== EIF1 (Eukaryotic translation initiation factor 1), Sus scrofa ==

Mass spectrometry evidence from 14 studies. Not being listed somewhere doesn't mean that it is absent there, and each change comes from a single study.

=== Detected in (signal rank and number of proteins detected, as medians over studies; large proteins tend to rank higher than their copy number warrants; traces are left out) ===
* skeletal muscle  no. 210 of 780 (1 study)
* pancreas  no. 720 of 6900 (1 study)
* skeletal muscle  no. 480 of 3000 (1 study)
* longissimus dorsi muscle  no. 720 of 5100 (1 study)
* lung  no. 880 of 6100 (1 study)
* right atrium  no. 860 of 5200 (1 study)
* left atrium  no. 870 of 5200 (1 study)
* right ventricle  no. 900 of 5000 (1 study)
* heart left ventricle  no. 780 of 3500 (1 study)
* left ventricle  no. 960 of 5000 (1 study)
* oocytes  no. 780 of 1700 (1 study)
* fermented sausage (Sus scrofa with Lactococcus lactis)  no. 1200 of 1900 (1 study)
* pancreatic ductal organoids  no. 2500 of 8300 (1 study)
* distal colon  no. 1600 of 3200 (1 study)
* lung upper lobe  no. 1800 of 2900 (1 study)
* stomach pylorus  no. 1900 of 3000 (1 study)
* lung lower lobe  no. 1900 of 3200 (1 study)
* proximal colon  no. 2000 of 3500 (1 study)
* peripheral blood mononuclear cells  no. 1900 of 2800 (1 study)
* ileum  no. 2000 of 3300 (1 study)
* jejunum  no. 2400 of 3500 (1 study)

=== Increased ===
* 6 months vs 0 months old, large-body Lijiang pigs, in longissimus dorsi muscle of large-body Lijiang pigs: 1.5x (n=3)
* storage at 10 C for 72 hours vs fresh, in exudate from pork longissimus lumborum muscle, peptides below 10 kDa: 16x (n=3)

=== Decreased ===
* storage at 4 C for 15 days vs fresh, in exudate from pork longissimus lumborum muscle, peptides below 10 kDa: quantified only in fresh (n=3)